## E3 ubiquitin-protein ligase Jade-2 (JADE2), Homo sapiens

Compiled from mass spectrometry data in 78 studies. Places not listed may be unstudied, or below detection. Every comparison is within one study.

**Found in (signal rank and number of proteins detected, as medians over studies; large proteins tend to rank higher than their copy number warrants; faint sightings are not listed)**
OCI-Ly1 cells: #2800 of 7900 (1 study)
KYSE-270 cells: #3200 of 8300 (1 study)
CD34+ bone marrow cells: #2300 of 4100 (1 study)
RC-K8 cells: #3400 of 7800 (1 study)
MIA PaCa-2 cells: #3400 of 7000 (3 studies, 3300 to 5200)
cervical squamous cell carcinoma cells: #3300 of 6300 (1 study)
trophectoderm-like cells: #3800 of 8600 (1 study)
OV231 cells: #3600 of 7200 (1 study)
A431 cells: #4000 of 8000 (2 studies, 3500 to 4400)
CD4+ T cells: #4000 of 7700 (1 study)
AML blasts: #3400 of 5000 (1 study)
K029A cells: #4000 of 6600 (1 study)
MDA-MB-231 cells: #4500 of 8500 (2 studies, 4000 to 5000)
naive T cells: #3600 of 5400 (1 study)
U937 cells: #4300 of 7300 (1 study)
KM12 cells: #4200 of 6700 (1 study)
LPS141 cells: #4200 of 6600 (1 study)
NCI-H660 cells: #5000 of 9500 (1 study)
SK-MEL-2 cells: #4200 of 6600 (1 study)
glioma stem cells: #4400 of 7000 (1 study)
induced pluripotent stem cells: #4600 of 7300 (3 studies, 3400 to 6700)
embryoid bodies: #5200 of 9500 (1 study)
1321N1 cells: #5600 of 11000 (1 study)
SK-MEL-28 cells: #5600 of 11000 (1 study)
OVCAR-3 cells: #4700 of 7300 (1 study)
LP-1 cells: #4900 of 8100 (1 study)
HEK293 cells: #5700 of 11000 (1 study)
SW480 cells: #4600 of 7200 (2 studies, 3700 to 5600)
CD8+ CAR-T cells: #4400 of 6400 (1 study)
MD55A3 cells: #4900 of 7700 (1 study)
Jurkat cells: #5100 of 8400 (2 studies, 4000 to 6200)
PANC-1 cells: #5300 of 8600 (1 study)
MCF7 cells: #5200 of 8000 (4 studies, 4400 to 5700)
LS180 cells: #6100 of 11000 (1 study)
NCI-H2030 cells: #5400 of 7900 (1 study)
SNU-C5 cells: #5400 of 8000 (1 study)
SNU-C5 cells (Homo sapiens with Escherichia coli): #5800 of 9100 (1 study)
HCT116 cells: #5700 of 8700 (4 studies, 4800 to 6400)
MDA-MB-468 cells: #6300 of 11000 (1 study)
A549 cells (Homo sapiens with Influenza A virus): #5700 of 8600 (1 study)
lymphoma cell lines: #5900 of 9100 (1 study)
A375 cells: #5700 of 8500 (2 studies, 5300 to 6100)
MEL202 R625G-DEG cells: #5500 of 7900 (1 study)
HT-29 cells: #6100 of 9400 (2 studies, 6000 to 6200)
SEM cells: #5700 of 8100 (1 study)
Huh7 cells: #7300 of 11000 (1 study)
iPSC-derived cardiomyocytes: #7500 of 11000 (1 study)

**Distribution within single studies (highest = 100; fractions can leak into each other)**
esophagus cancer cell lines 100, upper aerodigestive tract cancer cell lines 74, pancreas cancer cell lines 60, urinary tract cancer cells 53, down to soft tissue cancer cell lines 24
MCF7 cells 100, HCC1569 cells 92, BT-549 cells 81, HCC1937 cells 79, down to SK-BR-3 cells 41
MCF7 cells 100, HCC38 cells 61, SUM149PT cells 56, BT-20 cells 55, down to CAL-51 cells 38
HCC1937 cells 100, BT-549 cells 85, MDA-MB-231 cells 80, SUM185PE cells 78, down to MDA-MB-453 cells 39
KYSE-270 cells 100, SU.86.86 cells 9, TT cells 3

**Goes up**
6 Gy irradiation (48 h) vs untreated, in PBRM1 knockout cells, in human 1BR3-hTERT immortalized fibroblasts: 1.4x (n=2)
FBL knockdown vs scrambled control, 48 h, in cultured human cells: 1.3x (n=3)
venetoclax-azacitidine resistant subline vs parental, in human HL-60 acute myeloid leukemia cells: 2.3x (n=4)
Torin2 (24 h) vs DMSO, in human HMC3 microglial cells: 1.9x (n=3)

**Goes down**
TGS1 knockdown vs control shRNA, in human acute myeloid leukaemia cells: 1.5x (n=3)
EBV infection (2 days) vs uninfected, in primary B cells isolated from human peripheral blood and cultured: 2.2x (n=3)
EBV infection (4 days) vs uninfected, in primary B cells isolated from human peripheral blood and cultured: 2.5x (n=3)
EBV infection (7 days) vs uninfected, in primary B cells isolated from human peripheral blood and cultured: 2.9x (n=3)
EBV infection (14 days) vs uninfected, in primary B cells isolated from human peripheral blood and cultured: 3.3x (n=3)
EBV infection (28 days) vs uninfected, in primary B cells isolated from human peripheral blood and cultured: 3.6x (n=3)
covalent PIN1 inhibitor CL41 vs DMSO, in cultured human cells: 2.2x (n=2)
covalent PIN1 inhibitor CL71 vs DMSO, in cultured human cells: 2x (n=2)
covalent PIN1 inhibitor CL74 vs DMSO, in cultured human cells: 1.4x (n=2)
embryoid body differentiation vs undifferentiated stem cells, in embryoid bodies differentiated from human HS980 embryonic stem cells vs human HS980 embryonic stem cells: 1.7x (n=3)
orthochromatic stage vs polychromatophilic stage, in FACS-sorted erythroid cells from in vitro differentiation of human CD34+ hematopoietic stem and progenitor cells: 2x (n=4)
5 µM FRB44 vs untreated, in patient-derived GNS166 glioma stem cells cultured as adherent neural stem cell cultures: 3.2x (n=4)
PHD2 and GSTP1 double knockout vs control, in human HT29 colorectal cancer cells: 1.6x (n=3)
replicative senescent vs proliferative, in NP-40-insoluble fraction of human IMR90 lung fibroblasts: 1.6x (n=4)
DMAG-17 (3 days) vs untreated, in proliferative early-passage human IMR90 lung fibroblasts: 1.7x (n=3)
serum starvation (0.01% FBS, 1 day) vs complete medium, in proliferative early-passage human IMR90 lung fibroblasts: 1.6x (n=3)
Ngn2-induced neurons (18 days) vs hiPSCs, in human hiPSC-derived Ngn2-induced neurons vs human hiPSCs: quantified only in hiPSC (n=2)
day 7 of neuronal induction vs undifferentiated iPSCs, in human iPSC-derived cells carrying doxycycline-inducible NGN2, cultured feeder-free: quantified only in iPSC (n=3)
day 14 of neuronal induction vs undifferentiated iPSCs, in human iPSC-derived cells carrying doxycycline-inducible NGN2, cultured feeder-free: quantified only in iPSC (n=3)
iPSC-derived endothelial cells (day 21) vs undifferentiated iPSCs, in human iPSC-derived endothelial cells vs human induced pluripotent stem cells: quantified only in iPSC (n=3)
chronic BRAF-inhibitor resistant vs parental, both DMSO-treated, in human K029A melanoma cells: 1.7x (n=3)
classical Hodgkin lymphoma cells vs germinal centre B cells, in laser-microdissected cells from FFPE lymph node tissue of a patient with composite lymphoma: quantified only in Germinal centre (n=4, technical repeats)
stimulation (anti-CD3/CD28, IL-12, IL-18, 18 h) vs IL-2 only, in IL-2 expanded human MAIT cells isolated from blood and cultured: 1.6x (n=4)
STARD7 shRNA knockdown vs control shRNA, in human MCF7 breast cancer cells: 2x (n=3)
long-term estrogen-deprived (LTED) vs parental, both serum-starved and unstimulated, in human MCF7 breast cancer cells: 1.9x (n=3)
palbociclib (7 days) vs DMSO, in serum-containing medium, in human MDA-MB-231 breast cancer cells: 2.1x (n=2)
palbociclib (7 days) vs DMSO, serum-free medium for the last 24 h, in human MDA-MB-231 breast cancer cells: 2x (n=3)
WEHI-092 (10 µM, 24 h) vs DMSO, in human MDA-MB-231 breast cancer cells: 1.8x (n=5)
WEHI-092 (24 h) vs DMSO, in human MDA-MB-231 breast cancer cells: 1.8x (n=5)
doxycycline-induced CDS2 knockout vs DMSO vehicle, in human OMM2.5 uveal melanoma cells expressing Cas9 with a doxycycline-inducible CDS2 sgRNA: 1.3x (n=3)
RMC-7977 (168 h) vs DMSO, in human PANC-1 pancreatic cancer cells: 1.5x (n=3)
5 uM brequinar (7 days) vs DMSO, in human PaTu-8902 pancreatic cancer cells: 1.5x (n=3)
5 uM brequinar (24 h) vs DMSO, in human PaTu-8988T pancreatic cancer cells: 1.3x (n=3)
β-boswellic acid (50 µM, 48 h) vs untreated, in human PC-3 prostate cancer cells: 2x (n=3)
10 µM TCBPA vs DMSO (8 days), in in vitro differentiated human SGBS adipocytes: 1.8x (n=4)
differentiation for 10 days vs undifferentiated, wild type, in human SH-SY5Y neuroblastoma cells: 2x (n=3)
2% DMSO vs N2B27 medium without DMSO, in human naive pluripotent stem cells differentiated in 2D culture toward trophectoderm: 2.4x
aging vs control, in human WI-38 fibroblast cells: 2.5x

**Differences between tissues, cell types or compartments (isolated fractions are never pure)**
nucleus vs cytosol, resting cells, in Homo sapiens CD4+ T cells: 6.6x higher (n=3)
immortalized HCMEC/D3 cells vs primary HBMVEC, in Homo sapiens: 2.7x higher (n=3)
HUVECs vs iPSCs, in Homo sapiens: quantified only in iPSC (n=3)

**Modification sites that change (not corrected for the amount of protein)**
K637 acetylation (Q9NQC1): KANSL2 knockout vs wild type, in human JJN3 multiple myeloma cells: 1.3x higher (n=4)
S117 phosphorylation (Q9NQC1): 10% serum (10 min) vs untreated, in human HepG2 cells: 11x lower (n=4)
S127 phosphorylation (Q9NQC1): 10% serum (10 min) vs untreated, in human HaCaT cells: 78x lower (n=4)
S15 phosphorylation (D6R9B8): 10 µM ALGERNON (72 h) vs untreated, in human U251 glioblastoma cells: 1.9x lower (n=4)
S9 phosphorylation (Q9NQC1): 10% serum (10 min) vs untreated, in human DLD-1 cells: 3.3x higher (n=4)
S9 phosphorylation (Q9NQC1): 10% serum (10 min) vs untreated, in human HaCaT cells: 3.8x higher (n=4)
S9 phosphorylation (Q9NQC1): FGF4 (1 h) vs untreated, in human MCF-7 breast cancer cells: 4.3x higher (n=3)